Chlamydomonas reinhardtii CHLRE_16g675550v5 peptidylprolyl isomerase

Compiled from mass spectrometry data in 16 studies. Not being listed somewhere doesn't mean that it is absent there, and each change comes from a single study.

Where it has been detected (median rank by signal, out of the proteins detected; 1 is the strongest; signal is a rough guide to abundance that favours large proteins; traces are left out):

cultured cells — no. 300 of 2400 (14 studies, middle half 230 to 430)

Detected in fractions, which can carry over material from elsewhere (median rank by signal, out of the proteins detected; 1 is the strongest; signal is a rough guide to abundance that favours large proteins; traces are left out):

cultured cells, thylakoid membranes — no. 350 of 1300 (1 study)
cultured cells, thylakoids — no. 480 of 2200 (1 study)